Title: Protein composition of mouse cerebral cortex from ALS/FTD models and controls [1-297 of 3272]

Cerebral cortex was taken from mice carrying ALS/FTD-linked mutations in the RNA-binding proteins TDP-43 or FUS, at pre-symptomatic and symptomatic stages, together with control animals. The tissue was lysed in SDS, digested with trypsin and analysed by label-free mass spectrometry. Pooling all animals gives a general picture of which proteins dominate adult mouse cortex.

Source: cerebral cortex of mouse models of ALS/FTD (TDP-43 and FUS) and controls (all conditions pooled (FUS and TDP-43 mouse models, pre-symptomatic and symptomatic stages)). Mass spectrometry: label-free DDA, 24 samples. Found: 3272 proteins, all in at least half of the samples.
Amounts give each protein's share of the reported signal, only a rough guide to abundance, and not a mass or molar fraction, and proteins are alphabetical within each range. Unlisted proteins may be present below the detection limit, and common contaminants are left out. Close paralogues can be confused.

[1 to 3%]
gene	accession	protein_name
Atp1a2	Q6PIE5	Sodium/potassium-transporting ATPase subunit alpha-2
Atp1a3	Q6PIC6	Sodium/potassium-transporting ATPase subunit alpha-3
Atp5f1a	Q03265	ATP synthase F(1) complex subunit alpha, mitochondrial
Atp5f1b	P56480	ATP synthase F(1) complex catalytic subunit beta, mitochondrial
Ckb	Q04447	Creatine kinase B-type
Cltc	Q68FD5	Clathrin heavy chain 1
Dpysl2	O08553	Dihydropyrimidinase-related protein 2
Gapdh	P16858	Glyceraldehyde-3-phosphate dehydrogenase
Hspa8	P63017	Heat shock cognate 71 kDa protein
Mdh2	P08249	Malate dehydrogenase, mitochondrial
Pkm	P52480	Pyruvate kinase PKM

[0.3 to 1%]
gene_name	accession	name
Aco2	Q99KI0	Aconitate hydratase, mitochondrial
Aldoa	P05064	Fructose-bisphosphate aldolase A
Aldoc	P05063	Fructose-bisphosphate aldolase C
Atp1a1	Q8VDN2	Sodium/potassium-transporting ATPase subunit alpha-1
Atp1b1	P14094	Sodium/potassium-transporting ATPase subunit beta-1
Atp6v1a	P50516	V-type proton ATPase catalytic subunit A
Calm3/Calm2/Calm1/…	P0DP28	Calmodulin-3
Camk2a	P11798	Calcium/calmodulin-dependent protein kinase type II subunit alpha
Camk2b	Q5SVJ0	calcium/calmodulin-dependent protein kinase
Ckmt1	P30275	Creatine kinase U-type, mitochondrial
Cnp	P16330	2',3'-cyclic-nucleotide 3'-phosphodiesterase
Crmp1	Q6P1J1	Dihydropyrimidinase-related protein 1
Cs	Q9CZU6	Citrate synthase, mitochondrial
Dnm1	A0A0J9YUN4	Dynamin-1
Dync1h1	Q9JHU4	Cytoplasmic dynein 1 heavy chain 1
Eef1a2	P62631	Elongation factor 1-alpha 2
Eno1	P17182	Alpha-enolase
Eno2	P17183	Gamma-enolase
Gfap	P03995	Glial fibrillary acidic protein
Glud1	P26443	Glutamate dehydrogenase 1, mitochondrial
Glul	P15105	Glutamine synthetase
Gnao1	P18872	Guanine nucleotide-binding protein G(o) subunit alpha
Gnb1	P62874	Guanine nucleotide-binding protein G(I)/G(S)/G(T) subunit beta-1
Got1	P05201	Aspartate aminotransferase, cytoplasmic
Got2	P05202	Aspartate aminotransferase, mitochondrial
H4c1	P62806	Histone H4
Hk1	P17710	Hexokinase-1
Hsp90aa1	P07901	Heat shock protein HSP 90-alpha
Hsp90ab1	P11499	Heat shock protein HSP 90-beta
Ldhb	P16125	L-lactate dehydrogenase B chain
Map1a	Q9QYR6	Microtubule-associated protein 1A
Map2	P20357	Microtubule-associated protein 2
Mdh1	P14152	Malate dehydrogenase, cytoplasmic
Nefl	P08551	Neurofilament light polypeptide
Nefm	P08553	Neurofilament medium polypeptide
Nsf	P46460	Vesicle-fusing ATPase
Pebp1	P70296	Phosphatidylethanolamine-binding protein 1
Pgam1	Q9DBJ1	Phosphoglycerate mutase 1
Pgk1	P09411	Phosphoglycerate kinase 1
Plp1	P60202	Myelin proteolipid protein
Ppia	P17742	Peptidyl-prolyl cis-trans isomerase A
Slc1a2	P43006	Excitatory amino acid transporter 2
Slc25a3	Q8VEM8	Solute carrier family 25 member 3
Slc25a4	P48962	ADP/ATP translocase 1
Snap25	P60879	Synaptosomal-associated protein 25
Sptbn1	Q62261	Spectrin beta chain, non-erythrocytic 1
Stx1b	P61264	Syntaxin-1B
Stxbp1	O08599	Syntaxin-binding protein 1
Syn1	O88935	Synapsin-1
Tpi1	P17751	Triosephosphate isomerase
Tubb2a	Q7TMM9	Tubulin beta-2A chain
Uchl1	Q9R0P9	Ubiquitin carboxyl-terminal hydrolase isozyme L1
Uqcrc2	Q9DB77	Cytochrome b-c1 complex subunit 2, mitochondrial
Vdac1	Q60932	Non-selective voltage-gated ion channel VDAC1
Ywhae	P62259	14-3-3 protein epsilon
Ywhaz	P63101	14-3-3 protein zeta/delta

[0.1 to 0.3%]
gene	protein_id	description
Abat	P61922	4-aminobutyrate aminotransferase, mitochondrial
Acat1	Q8QZT1	Acetyl-CoA acetyltransferase, mitochondrial
Acta1	P68134	Actin, alpha skeletal muscle
Ahcyl1	Q80SW1	S-adenosylhomocysteine hydrolase-like protein 1
Anxa6	P14824	Annexin A6
Ap2a1	P17426	AP-2 complex subunit alpha-1
Ap2a2	P17427	AP-2 complex subunit alpha-2
Ap2b1	Q9DBG3	AP-2 complex subunit beta
Ap2m1	P84091	AP-2 complex subunit mu
Arf1/Arf3/Arf2	P84078	ADP-ribosylation factor 1
Arhgdia	Q99PT1	Rho GDP-dissociation inhibitor 1
Atp1b2	P14231	Sodium/potassium-transporting ATPase subunit beta-2
Atp2a2	O55143	Sarcoplasmic/endoplasmic reticulum calcium ATPase 2
Atp2b1	G5E829	Plasma membrane calcium-transporting ATPase 1
Atp2b2	Q9R0K7	Plasma membrane calcium-transporting ATPase 2
Atp5f1c	Q91VR2	ATP synthase F(1) complex subunit gamma, mitochondrial
Atp5pb	Q9CQQ7	ATP synthase peripheral stalk subunit b, mitochondrial
Atp5pd	Q9DCX2	ATP synthase peripheral stalk subunit d, mitochondrial
Atp5pf	P97450	ATP synthase peripheral stalk subunit F6, mitochondrial
Atp5po	Q9DB20	ATP synthase peripheral stalk subunit OSCP, mitochondrial
Atp6v0a1	Q9Z1G4	V-type proton ATPase 116 kDa subunit a 1
Atp6v1b2	P62814	V-type proton ATPase subunit B, brain isoform
Atp6v1e1	P50518	V-type proton ATPase subunit E 1
Basp1	Q91XV3	Brain acid soluble protein 1
Ca2	P00920	Carbonic anhydrase 2
Cadps	Q80TJ1	Calcium-dependent secretion activator 1
Cand1	Q6ZQ38	Cullin-associated NEDD8-dissociated protein 1
Cfl1	P18760	Cofilin-1
Cntn1	P12960	Contactin-1
Cox4i1	P19783	Cytochrome c oxidase subunit 4 isoform 1, mitochondrial
Cox5a	P12787	Cytochrome c oxidase subunit 5A, mitochondrial
Cox6c	Q9CPQ1	Cytochrome c oxidase subunit 6C
Cox7a2	P48771	Cytochrome c oxidase subunit 7A2, mitochondrial
Cracdl	E9Q3M9	Capping protein inhibiting regulator of actin like
Cycs	P62897	Cytochrome c, somatic
Dbi	P31786	Acyl-CoA-binding protein
Dlat	Q8BMF4	Dihydrolipoyllysine-residue acetyltransferase component of pyruvate dehydrogenase complex, mitochondrial
Dld	O08749	Dihydrolipoyl dehydrogenase, mitochondrial
Dpysl3	Q62188	Dihydropyrimidinase-related protein 3
Eef2	P58252	Elongation factor 2
Epb41l3	Q9WV92	Band 4.1-like protein 3
Fh	P97807	Fumarate hydratase, mitochondrial
Gdi1	P50396	Rab GDP dissociation inhibitor alpha
Gdi2	Q61598	Rab GDP dissociation inhibitor beta
Gnb2	P62880	Guanine nucleotide-binding protein G(I)/G(S)/G(T) subunit beta-2
Gpi	P06745	Glucose-6-phosphate isomerase
Gpm6a	P35802	Neuronal membrane glycoprotein M6-a
Gstm1	P10649	Glutathione S-transferase Mu 1
H2bu2/H2bc26/H2bc21	Q9D2U9	H2B.U histone 2
H3-3a/H3c2/H3c1/…	P84244	Histone H3.3
Hnrnpa2b1	O88569	Heterogeneous nuclear ribonucleoproteins A2/B1
Hspa4	Q61316	Heat shock 70 kDa protein 4
Hspa5	P20029	Endoplasmic reticulum chaperone BiP
Hspa9	P38647	Stress-70 protein, mitochondrial
Hspd1	P63038	60 kDa heat shock protein, mitochondrial
Idh3a	Q9D6R2	Isocitrate dehydrogenase [NAD] subunit alpha, mitochondrial
Idh3b	Q91VA7	Isocitrate dehydrogenase
Immt	Q8CAQ8	MICOS complex subunit Mic60
Ina	P46660	Alpha-internexin
Ldha	P06151	L-lactate dehydrogenase A chain
Mag	P20917	Myelin-associated glycoprotein
Map1b	P14873	Microtubule-associated protein 1B
Map6	Q7TSJ2	Microtubule-associated protein 6
Mapt	P10637	Microtubule-associated protein tau
Mif	P34884	Macrophage migration inhibitory factor
Mog	Q61885	Myelin-oligodendrocyte glycoprotein
Mpz	P27573	Myelin protein P0
Mtco2	P00405	Cytochrome c oxidase subunit 2
Myh10	Q61879	Myosin-10
Napb	P28663	Beta-soluble NSF attachment protein
Ncam1	A0A0A6YY91	Neural cell adhesion molecule 1
Ndufa4	Q62425	Cytochrome c oxidase subunit NDUFA4
Ndufs1	Q91VD9	NADH-ubiquinone oxidoreductase 75 kDa subunit, mitochondrial
Nefh	P19246	Neurofilament heavy polypeptide
Nme2	Q01768	Nucleoside diphosphate kinase B
Ogdh	Q60597	2-oxoglutarate dehydrogenase complex component E1
Oxct1	Q9D0K2	Succinyl-CoA:3-ketoacid coenzyme A transferase 1, mitochondrial
Pacsin1	Q61644	Protein kinase C and casein kinase substrate in neurons protein 1
Pdha1	P35486	Pyruvate dehydrogenase E1 component subunit alpha, somatic form, mitochondrial
Pdhb	Q9D051	Pyruvate dehydrogenase E1 component subunit beta, mitochondrial
Pdia3	P27773	Protein disulfide-isomerase A3
Pfkm	P47857	ATP-dependent 6-phosphofructokinase, muscle type
Plec	Q9QXS1	Plectin
Ppp2r1a	Q76MZ3	Serine/threonine-protein phosphatase 2A 65 kDa regulatory subunit A alpha isoform
Ppp3ca	P63328	Protein phosphatase 3 catalytic subunit alpha
Prdx1	P35700	Peroxiredoxin-1
Prdx2	Q61171	Peroxiredoxin-2
Prdx5	P99029	Peroxiredoxin-5, mitochondrial
Prdx6	O08709	Peroxiredoxin-6
Prx	O55103	Periaxin
Pygb	Q8CI94	Glycogen phosphorylase, brain form
Pygm	Q9WUB3	Glycogen phosphorylase, muscle form
Rab3a	P63011	Ras-related protein Rab-3A
Rab6b	P61294	Ras-related protein Rab-6B
Rac1/Rac2	P63001	Ras-related C3 botulinum toxin substrate 1
Rtn1	Q8K0T0	Reticulon-1
Sdha	Q8K2B3	Succinate dehydrogenase [ubiquinone] flavoprotein subunit, mitochondrial
Septin5	Q9Z2Q6	Septin-5
Sh3gl2	Q62420	Endophilin-A1
Sirt2	Q8VDQ8	NAD-dependent protein deacetylase sirtuin-2
Slc12a5	Q91V14	Solute carrier family 12 member 5
Slc25a12	Q8BH59	Electrogenic aspartate/glutamate antiporter SLC25A12, mitochondrial
Slc25a5	P51881	ADP/ATP translocase 2
Slc6a11	P31650	Sodium- and chloride-dependent GABA transporter 3
Snca	O55042	Alpha-synuclein
Sod1	P08228	Superoxide dismutase [Cu-Zn]
Sptbn2	Q68FG2	Spectrin beta chain
Stip1	Q60864	Stress-induced-phosphoprotein 1
Sucla2	Q9Z2I9	Succinate--CoA ligase [ADP-forming] subunit beta, mitochondrial
Syn2	Q64332	Synapsin-2
Syp	Q62277	Synaptophysin
Syt1	P46096	Synaptotagmin-1
Thy1	P01831	Thy-1 membrane glycoprotein
Tkt	P40142	Transketolase
Tnr	Q8BYI9	Tenascin-R
Tuba4a	P68368	Tubulin alpha-4A chain
Tubb3	Q9ERD7	Tubulin beta-3 chain
Tubb4a	Q9D6F9	Tubulin beta-4A chain
Tubb5	P99024	Tubulin beta-5 chain
Uba1	Q02053	Ubiquitin-like modifier-activating enzyme 1
Uba52/Ubb/Ubc	P62984	Ubiquitin-ribosomal protein eL40 fusion protein
Uqcrc1	Q9CZ13	Cytochrome b-c1 complex subunit 1, mitochondrial
Vamp2	P63044	Vesicle-associated membrane protein 2
Vcp	Q01853	Transitional endoplasmic reticulum ATPase
Vdac2	Q60930	Non-selective voltage-gated ion channel VDAC2
Vdac3	Q60931	Non-selective voltage-gated ion channel VDAC3
Vsnl1	P62761	Visinin-like protein 1
Ywhag	P61982	14-3-3 protein gamma
Ywhah	P68510	14-3-3 protein eta
Ywhaq	P68254	14-3-3 protein theta

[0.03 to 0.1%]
gene	accession	description
Acot7	Q91V12	Cytosolic acyl coenzyme A thioester hydrolase
Actn1	A1BN54	F-actin cross-linking protein
Actn4	P57780	Alpha-actinin-4
Add1	F8WGR0	Alpha-adducin
Aldh5a1	Q8BWF0	Succinate-semialdehyde dehydrogenase, mitochondrial
Amph	Q7TQF7	Amphiphysin
Anxa5	P48036	Annexin A5
Atp5me	Q06185	ATP synthase F(0) complex subunit e, mitochondrial
Atp6v0d1	P51863	V-type proton ATPase subunit d 1
Atp6v1c1	Q9Z1G3	V-type proton ATPase subunit C 1
Atp6v1h	Q8BVE3	V-type proton ATPase subunit H
Bcan	Q61361	Brevican core protein
Bdh1	Q80XN0	D-beta-hydroxybutyrate dehydrogenase, mitochondrial
Bin1	O08539	Myc box-dependent-interacting protein 1
Bsn	O88737	Protein bassoon
Calb2	Q08331	Calretinin
Calr	P14211	Calreticulin
Cap1	P40124	Adenylyl cyclase-associated protein 1
Capza2	P47754	F-actin-capping protein subunit alpha-2
Cct3	P80318	T-complex protein 1 subunit gamma
Cct8	P42932	T-complex protein 1 subunit theta
Cd81	P35762	CD81 antigen
Cisd1	Q91WS0	CDGSH iron-sulfur domain-containing protein 1
Cldn11	Q60771	Claudin-11
Cltb	Q6IRU5	Clathrin light chain B
Cox5b	P19536	Cytochrome c oxidase subunit 5B, mitochondrial
Cox6b1	P56391	Cytochrome c oxidase subunit 6B1
Csrp1	P97315	Cysteine and glycine-rich protein 1
Cyc1	Q9D0M3	Cytochrome c1, heme protein, mitochondrial
Ddah1	Q9CWS0	N(G),N(G)-dimethylarginine dimethylaminohydrolase 1
Dlst	Q9D2G2	Dihydrolipoyllysine-residue succinyltransferase component of 2-oxoglutarate dehydrogenase complex, mitochondrial
Dnm1l	Q8K1M6	Dynamin-1-like protein
Dpysl5	Q9EQF6	Dihydropyrimidinase-related protein 5
Dynll2	Q9D0M5	Dynein light chain 2, cytoplasmic
Eef1a1	P10126	Elongation factor 1-alpha 1
Epb41l2	O70318	Band 4.1-like protein 2
Fabp5	Q05816	Fatty acid-binding protein 5
Fasn	P19096	Fatty acid synthase
Fkbp1a	P26883	Peptidyl-prolyl cis-trans isomerase FKBP1A
Fscn1	Q61553	Fascin
Gls	D3Z7P3	Glutaminase kidney isoform, mitochondrial
Gm20425	E9Q035	
Gnai2	P08752	Guanine nucleotide-binding protein G(i) subunit alpha-2
Gng2	P63213	Guanine nucleotide-binding protein G(I)/G(S)/G(O) subunit gamma-2
Gpd1	P13707	Glycerol-3-phosphate dehydrogenase [NAD(+)], cytoplasmic
Gpd2	Q64521	Glycerol-3-phosphate dehydrogenase, mitochondrial
Gstp1/Gstp2	P19157	Glutathione S-transferase P 1
H1-2	P15864	Histone H1.2
Hnrnpa3	Q8BG05	Heterogeneous nuclear ribonucleoprotein A3
Hnrnpk	P61979	Heterogeneous nuclear ribonucleoprotein K
Hpca	P84075	Neuron-specific calcium-binding protein hippocalcin
Hsp90b1	P08113	Endoplasmin
Hspa12a	Q8K0U4	Heat shock 70 kDa protein 12A
Hspa4l	P48722	Heat shock 70 kDa protein 4L
Hspe1	Q64433	10 kDa heat shock protein, mitochondrial
Hsph1	Q61699	Heat shock protein 105 kDa
Idh3g	P70404	Isocitrate dehydrogenase [NAD] subunit gamma 1, mitochondrial
Mapk1	P63085	Mitogen-activated protein kinase 1
Mtatp8	P03930	ATP synthase F(0) complex subunit 8
Myo5a	Q99104	Unconventional myosin-Va
Ncdn	Q9Z0E0	Neurochondrin
Ndrg2	Q9QYG0	Protein NDRG2
Ndufs2	Q91WD5	NADH dehydrogenase [ubiquinone] iron-sulfur protein 2, mitochondrial
Ndufv1	Q91YT0	NADH dehydrogenase [ubiquinone] flavoprotein 1, mitochondrial
Nfasc	E9Q171	Neurofascin
Npepps	Q11011	Puromycin-sensitive aminopeptidase
Nptn	P97300	Neuroplastin
Opa1	P58281	Dynamin-like GTPase OPA1, mitochondrial
Park7	Q99LX0	Parkinson disease protein 7 homolog
Pfkp	Q9WUA3	ATP-dependent 6-phosphofructokinase, platelet type
Pgm1	Q9D0F9	Phosphoglucomutase-1
Ppp2cb	P62715	Serine/threonine-protein phosphatase 2A catalytic subunit beta isoform
Qdpr	Q8BVI4	Dihydropteridine reductase
Rab2a	P53994	Ras-related protein Rab-2A
Rtn3	Q9ES97	Reticulon-3
Rtn4	Q99P72	Reticulon-4
Sdhb	Q9CQA3	Succinate dehydrogenase [ubiquinone] iron-sulfur subunit, mitochondrial
Septin11	Q8C1B7	Septin-11
Sfxn3	Q91V61	Sideroflexin-3
Slc1a3	P56564	Excitatory amino acid transporter 1
Slc25a11	Q9CR62	Mitochondrial 2-oxoglutarate/malate carrier protein
Slc3a2	P10852	Amino acid transporter heavy chain SLC3A2
Slc4a4	E9Q8N8	Anion exchange protein
Snap91	Q61548	Clathrin coat assembly protein AP180
Sncb	Q91ZZ3	Beta-synuclein
Sod2	P09671	Superoxide dismutase [Mn], mitochondrial
Stx1a	O35526	Syntaxin-1A
Suclg1	Q9WUM5	Succinate--CoA ligase [ADP/GDP-forming] subunit alpha, mitochondrial
Sv2a	Q9JIS5	Synaptic vesicle glycoprotein 2A
Synj1	Q8CHC4	Synaptojanin-1
Tagln3	Q9R1Q8	Transgelin-3
Tpm3	D3Z6I8	Tropomyosin 3, gamma
Tppp	Q7TQD2	Tubulin polymerization-promoting protein
Tufm	Q8BFR5	Elongation factor Tu, mitochondrial
Ube2n	P61089	Ubiquitin-conjugating enzyme E2 N
Uqcrb	Q9D855	Cytochrome b-c1 complex subunit 7
Uqcrfs1	Q9CR68	Cytochrome b-c1 complex subunit Rieske, mitochondrial
Vim	P20152	Vimentin
Wdr1	O88342	WD repeat-containing protein 1
Ywhab	Q9CQV8	14-3-3 protein beta/alpha

Values are each protein's share of the total protein signal, not absolute amounts. Energy metabolism dominates the top of the list: sodium/potassium ATPase subunits, glycolytic enzymes such as Gapdh, Pkm and Aldoa, and mitochondrial ATP synthase and TCA-cycle enzymes. Neuronal proteins (neurofilaments, Syn1, Stxbp1, Dnm1) appear alongside glial markers, including Gfap and Glul from astrocytes and Cnp and Plp1 from myelin.